**N-acetyltransferase domain-containing protein (PA2544) in Pseudomonas aeruginosa**

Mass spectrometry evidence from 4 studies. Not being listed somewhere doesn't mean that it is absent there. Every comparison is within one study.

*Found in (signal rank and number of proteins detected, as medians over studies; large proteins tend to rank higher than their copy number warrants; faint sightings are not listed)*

• cultured cells; #1500 of 3800 (4 studies, 1200 to 1700)

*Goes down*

• oxaborole-resistant mutant 5 vs wild type [Pseudomonas aeruginosa cultured in LB medium to early stationary phase]: 2.1× (n=4)
• oxaborole-resistant mutant 7 vs wild type [Pseudomonas aeruginosa cultured in LB medium to early stationary phase]: 2.3× (n=4)
• oxaborole-resistant mutant 10 vs wild type [Pseudomonas aeruginosa cultured in LB medium to early stationary phase]: 3.9× (n=4)
• oxaborole-resistant mutant 11 vs wild type [Pseudomonas aeruginosa cultured in LB medium to early stationary phase]: 5.1× (n=4)